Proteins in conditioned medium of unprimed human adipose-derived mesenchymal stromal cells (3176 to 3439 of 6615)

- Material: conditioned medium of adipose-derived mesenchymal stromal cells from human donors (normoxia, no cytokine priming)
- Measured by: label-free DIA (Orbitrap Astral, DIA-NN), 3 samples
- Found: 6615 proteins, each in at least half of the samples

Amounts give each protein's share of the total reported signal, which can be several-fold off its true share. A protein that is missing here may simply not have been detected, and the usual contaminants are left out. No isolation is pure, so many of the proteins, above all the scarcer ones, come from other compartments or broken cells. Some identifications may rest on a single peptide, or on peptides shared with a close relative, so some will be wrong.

CBX1 (Chromobox protein homolog 1): 7.5 ppm, known location: nucleus; VPS18 (Vacuolar protein sorting-associated protein 18 homolog): 7.5 ppm, known location: late endosome membrane and lysosome; UBE2E2 (Ubiquitin-conjugating enzyme E2 E2): 7.5 ppm, found in 2 of 3; STK17A (Serine/threonine-protein kinase 17A): 7.5 ppm, known location: nucleus; RPP30 (Ribonuclease P protein subunit p30): 7.5 ppm, known location: nucleus and nucleolus; EML1 (Echinoderm microtubule-associated protein-like 1): 7.5 ppm, known location: cytoplasm and perinuclear region; EXOSC8 (Exosome complex component RRP43): 7.5 ppm, known location: cytoplasm and nucleus; MGAM2 (Probable maltase-glucoamylase 2): 7.5 ppm, known location: membrane; ZRANB2 (Zinc finger Ran-binding domain-containing protein 2): 7.5 ppm, known location: nucleus; SKIC2 (Superkiller complex protein 2): 7.5 ppm, known location: nucleus and cytoplasm; TCOF1 (Treacle protein): 7.5 ppm, known location: nucleus and nucleolus; TCEAL3/TCEAL5 (Transcription elongation factor A protein-like 3): 7.4 ppm, known location: nucleus; PAPSS1 (Bifunctional 3'-phosphoadenosine 5'-phosphosulfate synthase 1): 7.4 ppm; NOP2 (28S rRNA (cytosine(4447)-C(5))-methyltransferase): 7.4 ppm, known location: nucleus and nucleolus; CWC15 (Spliceosome-associated protein CWC15 homolog): 7.4 ppm, found in 2 of 3, known location: nucleus; SEMA3A (Semaphorin-3A): 7.4 ppm, known location: secreted; ODR4 (Protein odr-4 homolog): 7.4 ppm, known location: membrane; PTER (N-acetyltaurine hydrolase): 7.4 ppm, known location: cytoplasm and cytosol; AFG3L2 (Mitochondrial inner membrane m-AAA protease component AFG3L2): 7.4 ppm, known location: mitochondrion; NEU1 (Sialidase-1): 7.4 ppm, known location: lysosome and cell membrane; NUP107 (Nuclear pore complex protein Nup107): 7.4 ppm, known location: nucleus and nuclear pore complex.
COG2 (Conserved oligomeric Golgi complex subunit 2): 7.4 ppm, known location: Golgi; SNX8 (Sorting nexin-8): 7.4 ppm, known location: early endosome membrane; BRD4 (Bromodomain-containing protein 4): 7.4 ppm, known location: nucleus and chromosome; CD46 (Membrane cofactor protein): 7.4 ppm, known location: cytoplasmic vesicle and secretory vesicle; ATP13A1 (Endoplasmic reticulum transmembrane helix translocase): 7.4 ppm, known location: endoplasmic reticulum; NOL11 (Nucleolar protein 11): 7.3 ppm, known location: nucleus and nucleolus; FGD1 (FYVE, RhoGEF and PH domain-containing protein 1): 7.3 ppm, known location: cytoplasm and cell projection; BCL2L13 (Bcl-2-like protein 13): 7.3 ppm, found in 2 of 3, known location: mitochondrion and nucleus; ANGPTL3 (Angiopoietin-related protein 3): 7.3 ppm, known location: secreted and cell projection; NUP133 (Nuclear pore complex protein Nup133): 7.3 ppm, known location: nucleus and nuclear pore complex; MICOS13 (MICOS complex subunit MIC13): 7.3 ppm, known location: mitochondrion; SRP19 (Signal recognition particle 19 kDa protein): 7.3 ppm, known location: cytoplasm and nucleus; ABHD11 (sn-1-specific diacylglycerol lipase ABHD11): 7.3 ppm, known location: mitochondrion; AKT2 (RAC-beta serine/threonine-protein kinase): 7.3 ppm, known location: cytoplasm and nucleus; NOSIP (Nitric oxide synthase-interacting protein): 7.3 ppm, known location: cytoplasm and nucleus; MGAT4B (Alpha-1,3-mannosyl-glycoprotein 4-beta-N-acetylglucosaminyltransferase B): 7.3 ppm, known location: Golgi; PTP4A1 (Protein tyrosine phosphatase type IVA 1): 7.3 ppm, known location: cell membrane and early endosome; PRPF4 (U4/U6 small nuclear ribonucleoprotein Prp4): 7.3 ppm, known location: nucleus; WDR26 (WD repeat-containing protein 26): 7.3 ppm, known location: cytoplasm and nucleus; PRKAG1 (5'-AMP-activated protein kinase subunit gamma-1): 7.3 ppm; BTN2A1 (Butyrophilin subfamily 2 member A1): 7.2 ppm, known location: membrane.
CNOT9 (CCR4-NOT transcription complex subunit 9): 7.2 ppm, known location: nucleus and cytoplasm; GSTT2B (Glutathione S-transferase theta-2B): 7.2 ppm, found in 2 of 3, known location: cytoplasm and cytosol; NUP98 (Nuclear pore complex protein Nup98-Nup96): 7.2 ppm, known location: nucleus and nuclear pore complex; PF4 (Platelet factor 4): 7.2 ppm, found in 2 of 3, known location: secreted; GCC2 (GRIP and coiled-coil domain-containing protein 2): 7.2 ppm, known location: cytoplasm and Golgi; RBFOX2 (RNA binding protein fox-1 homolog 2): 7.2 ppm, known location: nucleus and cytoplasm; NDUFB11 (NADH dehydrogenase [ubiquinone] 1 beta subcomplex subunit 11, mitochondrial): 7.2 ppm, known location: mitochondrion; IFIT3 (Interferon-induced protein with tetratricopeptide repeats 3): 7.2 ppm, known location: cytoplasm and mitochondrion; IGF1 (Insulin-like growth factor 1): 7.2 ppm, known location: secreted; ENSA (Alpha-endosulfine): 7.2 ppm, known location: cytoplasm; TTYH3 (Protein tweety homolog 3): 7.2 ppm, known location: cell membrane; PPP1R21 (Protein phosphatase 1 regulatory subunit 21): 7.1 ppm, known location: early endosome; CPSF1 (Cleavage and polyadenylation specificity factor subunit 1): 7.1 ppm, known location: nucleus and nucleoplasm; BLOC1S3 (Biogenesis of lysosome-related organelles complex 1 subunit 3): 7.1 ppm, known location: cytoplasm; FLOT1 (Flotillin-1): 7.1 ppm, known location: cell membrane and endosome; NDUFS5 (NADH dehydrogenase [ubiquinone] iron-sulfur protein 5): 7.1 ppm, known location: mitochondrion; COMMD1 (COMM domain-containing protein 1): 7.1 ppm, found in 2 of 3, known location: nucleus and cytoplasm; FBLIM1 (Filamin-binding LIM protein 1): 7.1 ppm, known location: cell junction and focal adhesion; GATD3 (Glutamine amidotransferase-like class 1 domain-containing protein 3, mitochondrial): 7.1 ppm, known location: mitochondrion; USP10 (Ubiquitin carboxyl-terminal hydrolase 10): 7.1 ppm, known location: cytoplasm and nucleus; ADGRL2 (Adhesion G protein-coupled receptor L2): 7 ppm, known location: postsynaptic cell membrane.
RRS1 (Ribosome biogenesis regulatory protein homolog): 7 ppm, known location: nucleus and nucleolus; ERLEC1 (Endoplasmic reticulum lectin 1): 7 ppm, known location: endoplasmic reticulum; RRP1 (Ribosomal RNA processing protein 1 homolog A): 7 ppm, known location: nucleus and nucleolus; CTSS (Cathepsin S): 7 ppm, found in 2 of 3, known location: lysosome and secreted; ITGA3 (Integrin alpha-3): 7 ppm, known location: cell membrane and cell projection; DGKA (Diacylglycerol kinase alpha): 7 ppm, known location: cytoplasm and cytosol; IPO11 (Importin-11): 7 ppm, known location: cytoplasm and nucleus; NCEH1 (Neutral cholesterol ester hydrolase 1): 7 ppm, known location: cell membrane and microsome; LRIG1 (Leucine-rich repeats and immunoglobulin-like domains protein 1): 7 ppm, found in 2 of 3, known location: cell membrane; SMCHD1 (Structural maintenance of chromosomes flexible hinge domain-containing protein 1): 7 ppm, known location: chromosome; HDAC7 (Histone deacetylase 7): 7 ppm, found in 2 of 3, known location: nucleus and cytoplasm; PYCR2 (Pyrroline-5-carboxylate reductase 2): 7 ppm, known location: cytoplasm and mitochondrion; SLC1A4 (Neutral amino acid transporter A): 7 ppm, found in 2 of 3, known location: membrane and melanosome; PPP2R5C (Serine/threonine-protein phosphatase 2A 56 kDa regulatory subunit gamma isoform): 7 ppm, found in 2 of 3, known location: nucleus and chromosome; CCBE1 (Collagen and calcium-binding EGF domain-containing protein 1): 7 ppm, known location: secreted; RNF114 (E3 ubiquitin-protein ligase RNF114): 7 ppm, known location: cytoplasm and nucleus; GNL1 (Guanine nucleotide-binding protein-like 1): 6.9 ppm; TMA7/TMA7B (Translation machinery-associated protein 7): 6.9 ppm; SELENOF (Selenoprotein F): 6.9 ppm, known location: endoplasmic reticulum; EPHA4 (Ephrin type-A receptor 4): 6.9 ppm, known location: cell membrane and cell projection; RAB27B (Ras-related protein Rab-27B): 6.9 ppm, known location: membrane and late endosome.
CARD19 (Caspase recruitment domain-containing protein 19): 6.9 ppm, known location: nucleus and endoplasmic reticulum; ARHGEF2 (Rho guanine nucleotide exchange factor 2): 6.9 ppm, known location: cytoplasm and cytoskeleton; MOSPD2 (Motile sperm domain-containing protein 2): 6.9 ppm, known location: endoplasmic reticulum; EIF2B4 (Translation initiation factor eIF2B subunit delta): 6.9 ppm, known location: cytoplasm and cytosol; SLC39A14 (Metal cation symporter ZIP14): 6.9 ppm, known location: cell membrane and apical cell membrane; DHRS4 (Dehydrogenase/reductase SDR family member 4): 6.9 ppm, known location: peroxisome and nucleus; FDX1 (Adrenodoxin, mitochondrial): 6.9 ppm, found in 2 of 3, known location: mitochondrion; PPM1A (Protein phosphatase 1A): 6.9 ppm, known location: nucleus and cytoplasm; VPS35L (VPS35 endosomal protein-sorting factor-like): 6.9 ppm, known location: membrane and endosome; BNIP1 (Vesicle transport protein SEC20): 6.9 ppm, known location: endoplasmic reticulum and mitochondrion; SPTLC1 (Serine palmitoyltransferase 1): 6.9 ppm, known location: endoplasmic reticulum; ALG5 (Dolichyl-phosphate beta-glucosyltransferase): 6.9 ppm, known location: endoplasmic reticulum; THYN1 (Thymocyte nuclear protein 1): 6.8 ppm, found in 2 of 3, known location: nucleus; ATP5MK (ATP synthase F(0) complex subunit k, mitochondrial): 6.8 ppm, known location: mitochondrion; VPS45 (Vacuolar protein sorting-associated protein 45): 6.8 ppm, known location: Golgi and endosome membrane; VPS8 (Vacuolar protein sorting-associated protein 8 homolog): 6.8 ppm, known location: early endosome; YARS2 (Tyrosine--tRNA ligase, mitochondrial): 6.8 ppm, known location: mitochondrion; DCBLD1 (Discoidin, CUB and LCCL domain-containing protein 1): 6.8 ppm, known location: membrane; RRM1 (Ribonucleoside-diphosphate reductase large subunit): 6.8 ppm, known location: cytoplasm; MOCS2 (Molybdopterin synthase sulfur carrier subunit): 6.8 ppm, known location: cytoplasm and cytosol; HTRA2 (Serine protease HTRA2, mitochondrial): 6.8 ppm, known location: mitochondrion and endoplasmic reticulum.
FZD1 (Frizzled-1): 6.8 ppm, known location: cell membrane; F11 (Coagulation factor XI): 6.7 ppm, known location: secreted; TSPAN9 (Tetraspanin-9): 6.7 ppm, known location: membrane; PTCD3 (Small ribosomal subunit protein mS39): 6.7 ppm, known location: mitochondrion; PAK4 (Serine/threonine-protein kinase PAK 4): 6.7 ppm, found in 2 of 3, known location: cytoplasm; MRPL37 (Large ribosomal subunit protein mL37): 6.7 ppm, known location: mitochondrion; PYCR1 (Pyrroline-5-carboxylate reductase 1, mitochondrial): 6.7 ppm, known location: mitochondrion; TACO1 (Translational activator of cytochrome c oxidase 1): 6.7 ppm, found in 2 of 3, known location: mitochondrion; WASH2P/WASH3P (WAS protein family homolog 2): 6.7 ppm, known location: early endosome membrane and recycling endosome membrane; OGT (UDP-N-acetylglucosamine--peptide N-acetylglucosaminyltransferase 110 kDa subunit): 6.7 ppm, known location: nucleus and cytoplasm; ASF1A (Histone chaperone ASF1A): 6.7 ppm, found in 2 of 3, known location: nucleus and chromosome; WDFY1 (WD repeat and FYVE domain-containing protein 1): 6.7 ppm, known location: early endosome; INF2 (Inverted formin-2): 6.7 ppm, known location: cytoplasm and perinuclear region; YIPF5 (Protein YIPF5): 6.7 ppm, known location: endoplasmic reticulum and Golgi; NUP160 (Nuclear pore complex protein Nup160): 6.7 ppm, known location: nucleus and nuclear pore complex; PPP4R1 (Serine/threonine-protein phosphatase 4 regulatory subunit 1): 6.6 ppm; STAMBP (STAM-binding protein): 6.6 ppm, known location: nucleus and membrane; MET (Hepatocyte growth factor receptor): 6.6 ppm, known location: membrane and secreted; LSM12 (Protein LSM12): 6.6 ppm, known location: cytoplasm; RELCH (RAB11-binding protein RELCH): 6.6 ppm, known location: recycling endosome and Golgi; DDX47 (Probable ATP-dependent RNA helicase DDX47): 6.6 ppm, known location: nucleus and nucleolus.
UPF3B (Regulator of nonsense transcripts 3B): 6.6 ppm, found in 2 of 3, known location: nucleus and cytoplasm; BAG5 (BAG family molecular chaperone regulator 5): 6.6 ppm; DNAJC5 (DnaJ homolog subfamily C member 5): 6.6 ppm, known location: cytoplasm and cytosol; ATG16L1 (Autophagy-related protein 16-1): 6.6 ppm, known location: cytoplasm and preautophagosomal structure membrane; MYO6 (Unconventional myosin-VI): 6.6 ppm, known location: Golgi and nucleus; COMMD6 (COMM domain-containing protein 6): 6.6 ppm, known location: nucleus and cytoplasm; RDH14 (Retinol dehydrogenase 14): 6.6 ppm; HTT (Huntingtin): 6.6 ppm, known location: cytoplasm and nucleus; SMAP1 (Stromal membrane-associated protein 1): 6.6 ppm, known location: cell membrane; EHHADH (Peroxisomal bifunctional enzyme): 6.6 ppm, found in 2 of 3, known location: peroxisome; XDH (Xanthine dehydrogenase/oxidase): 6.6 ppm, found in 2 of 3, known location: cytoplasm and peroxisome; RAB22A (Ras-related protein Rab-22A): 6.5 ppm, known location: endosome membrane and cell membrane; CTBP2 (C-terminal-binding protein 2): 6.5 ppm, known location: nucleus and synapse; DCTPP1 (dCTP pyrophosphatase 1): 6.5 ppm, known location: mitochondrion and nucleus; UQCRQ (Cytochrome b-c1 complex subunit 8): 6.5 ppm, known location: mitochondrion; ABCC1 (Multidrug resistance-associated protein 1): 6.5 ppm, known location: cell membrane and basolateral cell membrane; TGOLN2 (Trans-Golgi network integral membrane protein 2): 6.5 ppm, known location: cell membrane and Golgi; ISYNA1 (Inositol-3-phosphate synthase 1): 6.5 ppm, known location: cytoplasm; AGT (Angiotensinogen): 6.5 ppm, known location: secreted; FGFR1 (Fibroblast growth factor receptor 1): 6.5 ppm, known location: cell membrane and nucleus; TMED1 (Transmembrane emp24 domain-containing protein 1): 6.5 ppm, known location: cell membrane and endoplasmic reticulum.
BYSL (Bystin): 6.4 ppm, known location: cytoplasm and nucleus; ZC3H15 (Zinc finger CCCH domain-containing protein 15): 6.4 ppm, known location: cytoplasm and nucleus; ASAP2 (Arf-GAP with SH3 domain, ANK repeat and PH domain-containing protein 2): 6.4 ppm, known location: cytoplasm and Golgi; FMC1 (Protein FMC1 homolog): 6.4 ppm, found in 2 of 3, known location: mitochondrion; NUP188 (Nucleoporin NUP188): 6.4 ppm, known location: nucleus and nuclear pore complex; VPS33A (Vacuolar protein sorting-associated protein 33A): 6.4 ppm, known location: cytoplasmic vesicle and late endosome membrane; GTPBP4 (GTP-binding protein 4): 6.4 ppm, known location: nucleus and nucleolus; ATP6V0A1 (V-type proton ATPase 116 kDa subunit a 1): 6.4 ppm, known location: cytoplasmic vesicle and clathrin-coated vesicle membrane; BCAR1 (Breast cancer anti-estrogen resistance protein 1): 6.4 ppm, known location: cell junction and focal adhesion; PI4KA (Phosphatidylinositol 4-kinase alpha): 6.4 ppm, known location: cytoplasm and cell membrane; GYS2 (Glycogen [starch] synthase, liver): 6.4 ppm; TIMP4 (Metalloproteinase inhibitor 4): 6.4 ppm, found in 2 of 3, known location: secreted; CIAO1 (Probable cytosolic iron-sulfur protein assembly protein CIAO1): 6.4 ppm, known location: cytoplasm; SLC43A3 (Equilibrative nucleobase transporter 1): 6.4 ppm, known location: basolateral cell membrane; ATP6V1H (V-type proton ATPase subunit H): 6.4 ppm, known location: cytoplasmic vesicle and clathrin-coated vesicle membrane; RAD21 (Double-strand-break repair protein rad21 homolog): 6.4 ppm, known location: nucleus and chromosome; PLCG1 (1-phosphatidylinositol 4,5-bisphosphate phosphodiesterase gamma-1): 6.3 ppm, known location: cell projection and lamellipodium; SIGMAR1 (Sigma non-opioid intracellular receptor 1): 6.3 ppm, known location: nucleus and cytoplasmic vesicle; SERINC5 (Serine incorporator 5): 6.3 ppm, known location: cell membrane and cytoplasm; MARK2 (Serine/threonine-protein kinase MARK2): 6.3 ppm, known location: cell membrane and cytoplasm; MIOS (GATOR2 complex protein MIOS): 6.3 ppm, known location: lysosome.
NDUFS7 (NADH dehydrogenase [ubiquinone] iron-sulfur protein 7, mitochondrial): 6.3 ppm, known location: mitochondrion; MZT2B (Mitotic-spindle organizing protein 2B): 6.3 ppm, found in 2 of 3, known location: cytoplasm and cytoskeleton; CPZ (Carboxypeptidase Z): 6.3 ppm, known location: secreted and extracellular space; WASHC3 (WASH complex subunit 3): 6.3 ppm, known location: early endosome; THOC2 (THO complex subunit 2): 6.3 ppm, known location: nucleus and cytoplasm; ILVBL (2-hydroxyacyl-CoA lyase 2): 6.3 ppm, known location: endoplasmic reticulum; NDUFA4 (Cytochrome c oxidase subunit NDUFA4): 6.3 ppm, known location: mitochondrion; MEA1 (Male-enhanced antigen 1): 6.3 ppm, found in 2 of 3; EOGT (EGF domain-specific O-linked N-acetylglucosamine transferase): 6.3 ppm, known location: endoplasmic reticulum; TBL2 (Transducin beta-like protein 2): 6.3 ppm; NCBP2 (Nuclear cap-binding protein subunit 2): 6.3 ppm, known location: nucleus and cytoplasm; PF4V1 (Platelet factor 4 variant): 6.3 ppm, found in 2 of 3, known location: secreted; ACOT1 (Acyl-coenzyme A thioesterase 1): 6.3 ppm, known location: cytoplasm and cytosol; MCM7 (DNA replication licensing factor MCM7): 6.3 ppm, known location: nucleus and chromosome; ATG5 (Autophagy protein 5): 6.3 ppm, known location: cytoplasm and preautophagosomal structure membrane; DNM1 (Dynamin-1): 6.3 ppm, known location: cell membrane and membrane; EFR3A (Protein EFR3 homolog A): 6.3 ppm, known location: cell membrane and cytoplasm; NRM (Nurim): 6.3 ppm, known location: nucleus; ACTA1 (Actin, alpha skeletal muscle): 6.3 ppm, known location: cytoplasm and cytoskeleton; DHX37 (Probable ATP-dependent RNA helicase DHX37): 6.3 ppm, known location: nucleus and nucleolus; OPTN (Optineurin): 6.3 ppm, known location: cytoplasm and perinuclear region.
FAM50B (Protein FAM50B): 6.2 ppm, found in 2 of 3; HMGA2 (High mobility group protein HMGI-C): 6.2 ppm, found in 2 of 3, known location: nucleus; HOOK3 (Protein Hook homolog 3): 6.2 ppm, known location: cytoplasm and cytoskeleton; LIG3 (DNA ligase 3): 6.2 ppm, known location: mitochondrion and nucleus; UBXN7 (UBX domain-containing protein 7): 6.2 ppm, found in 2 of 3, known location: nucleus; TGFBR2 (TGF-beta receptor type-2): 6.2 ppm, known location: cell membrane and membrane raft; GSDMA (Gasdermin-A): 6.2 ppm, found in 2 of 3, known location: cytoplasm and perinuclear region; FHOD1 (FH1/FH2 domain-containing protein 1): 6.2 ppm, known location: cytoplasm and cytoskeleton; CETN2 (Centrin-2): 6.2 ppm, found in 2 of 3, known location: cytoplasm and cytoskeleton; PCYT2 (Ethanolamine-phosphate cytidylyltransferase): 6.2 ppm; DUSP12 (Dual specificity protein phosphatase 12): 6.2 ppm, found in 2 of 3, known location: nucleus and cytoplasm; CC2D1A (Coiled-coil and C2 domain-containing protein 1A): 6.2 ppm, known location: cytoplasm and nucleus; MRPL2 (Large ribosomal subunit protein uL2m): 6.2 ppm, known location: mitochondrion; GLCE (D-glucuronyl C5-epimerase): 6.2 ppm, known location: Golgi; WASH6P (WAS protein family homolog 6): 6.1 ppm, known location: early endosome membrane and recycling endosome membrane; MRPS35 (Small ribosomal subunit protein mS35): 6.1 ppm, known location: mitochondrion; CHST3 (Carbohydrate sulfotransferase 3): 6.1 ppm, known location: Golgi; EXOC4 (Exocyst complex component 4): 6.1 ppm, known location: midbody and midbody ring; ZFAND1 (AN1-type zinc finger protein 1): 6.1 ppm, found in 2 of 3, known location: cytoplasm and stress granule; DCAKD (Dephospho-CoA kinase domain-containing protein): 6.1 ppm; PFN3 (Profilin-3): 6.1 ppm, known location: cytoplasm and cytoskeleton.
RAB3D (Ras-related protein Rab-3D): 6.1 ppm, known location: cell membrane; NOL6 (Nucleolar protein 6): 6.1 ppm, known location: nucleus and nucleolus; IDH3B (Isocitrate dehydrogenase [NAD] subunit beta, mitochondrial): 6.1 ppm, known location: mitochondrion; SLC39A6 (Zinc transporter ZIP6): 6.1 ppm, known location: cell membrane and cell projection; ACOT2 (Acyl-coenzyme A thioesterase 2, mitochondrial): 6.1 ppm, found in 2 of 3, known location: mitochondrion; DIP2B (Disco-interacting protein 2 homolog B): 6.1 ppm, known location: cell projection and dendrite; BMS1 (Ribosome biogenesis protein BMS1 homolog): 6.1 ppm, known location: nucleus and nucleolus; TUBG1 (Tubulin gamma-1 chain): 6.1 ppm, known location: cytoplasm and cytoskeleton; SEMA3F (Semaphorin-3F): 6.1 ppm, known location: secreted; SGPL1 (Sphingosine-1-phosphate lyase 1): 6 ppm, known location: endoplasmic reticulum; TNPO2 (Transportin-2): 6 ppm, known location: cytoplasm and nucleus; CYBRD1 (Plasma membrane ascorbate-dependent reductase CYBRD1): 6 ppm, known location: cell membrane and apical cell membrane; SCRN2 (Secernin-2): 6 ppm; COMMD4 (COMM domain-containing protein 4): 6 ppm, found in 2 of 3, known location: cytoplasm and nucleus; ZNF100 (Zinc finger protein 100): 6 ppm, found in 2 of 3, known location: nucleus; ATF6B (Cyclic AMP-dependent transcription factor ATF-6 beta): 6 ppm, known location: endoplasmic reticulum and nucleus; TELO2 (Telomere length regulation protein TEL2 homolog): 6 ppm, known location: cytoplasm and membrane; HAPLN3 (Hyaluronan and proteoglycan link protein 3): 6 ppm, known location: secreted and extracellular space; ACSS2 (Acetyl-coenzyme A synthetase, cytoplasmic): 6 ppm, known location: cytoplasm and cytosol; TIMM9 (Mitochondrial import inner membrane translocase subunit Tim9): 6 ppm, known location: mitochondrion; DDX23 (Probable ATP-dependent RNA helicase DDX23): 6 ppm, known location: nucleus and chromosome.
MICAL1 ([F-actin]-monooxygenase MICAL1): 6 ppm, known location: cytoplasm and cytoskeleton; GATD1 (Glutamine amidotransferase-like class 1 domain-containing protein 1): 6 ppm, known location: secreted and early endosome; C1GALT1C1 (C1GALT1-specific chaperone 1): 6 ppm, known location: membrane; TSFM (Elongation factor Ts, mitochondrial): 6 ppm, known location: mitochondrion; CDKN2C (Cyclin-dependent kinase 4 inhibitor C): 5.9 ppm; ARAF (Serine/threonine-protein kinase A-Raf): 5.9 ppm; NT5DC2 (5'-nucleotidase domain-containing protein 2): 5.9 ppm, known location: cytoplasm; DLGAP4 (Disks large-associated protein 4): 5.9 ppm, known location: membrane; PKDCC (Extracellular tyrosine-protein kinase PKDCC): 5.9 ppm, known location: secreted and Golgi; SETD7 (Histone-lysine N-methyltransferase SETD7): 5.9 ppm, known location: nucleus and chromosome; GRSF1 (G-rich sequence factor 1): 5.9 ppm, known location: mitochondrion and cytoplasm; TJP2 (Tight junction protein 2): 5.9 ppm, known location: cell junction and adherens junction; CDIPT (CDP-diacylglycerol--inositol 3-phosphatidyltransferase): 5.8 ppm, known location: endoplasmic reticulum and cell membrane; TRIP6 (Thyroid receptor-interacting protein 6): 5.8 ppm, known location: cytoplasm and cytoskeleton; CEP44 (Centrosomal protein of 44 kDa): 5.8 ppm, found in 2 of 3, known location: cytoplasm and cytoskeleton; RBM10 (RNA-binding protein 10): 5.8 ppm, known location: nucleus; SEH1L (Nucleoporin SEH1): 5.8 ppm, known location: chromosome and centromere; SMARCA4 (SWI/SNF-related matrix-associated actin-dependent regulator of chromatin subfamily A member 4): 5.8 ppm, known location: nucleus; TTC5 (Tetratricopeptide repeat protein 5): 5.8 ppm, found in 2 of 3, known location: nucleus and cytoplasm; STAG2 (Cohesin subunit SA-2): 5.8 ppm, known location: nucleus and chromosome; FHL3 (Four and a half LIM domains protein 3): 5.8 ppm, known location: nucleus and cytoplasm.
VLDLR (Very low-density lipoprotein receptor): 5.8 ppm, found in 2 of 3, known location: cell membrane and membrane; AP1S2 (AP-1 complex subunit sigma-2): 5.8 ppm, known location: Golgi and cytoplasmic vesicle membrane; ZNF598 (E3 ubiquitin-protein ligase ZNF598): 5.8 ppm, known location: cytoplasm and cytosol; ZFPL1 (Zinc finger protein-like 1): 5.8 ppm, known location: Golgi; POLR2E (DNA-directed RNA polymerases I, II, and III subunit RPABC1): 5.8 ppm, known location: nucleus and nucleolus; EXOC6B (Exocyst complex component 6B): 5.8 ppm; PPIL2 (RING-type E3 ubiquitin-protein ligase PPIL2): 5.8 ppm, found in 2 of 3, known location: nucleus; PLCD1 (1-phosphatidylinositol 4,5-bisphosphate phosphodiesterase delta-1): 5.8 ppm; ACACA (Acetyl-CoA carboxylase 1): 5.8 ppm, known location: cytoplasm and cytosol; GTF2F2 (General transcription factor IIF subunit 2): 5.7 ppm, known location: nucleus; HEG1 (Protein HEG homolog 1): 5.7 ppm, known location: cell membrane and cell junction; YTHDC1 (YTH domain-containing protein 1): 5.7 ppm, known location: nucleus.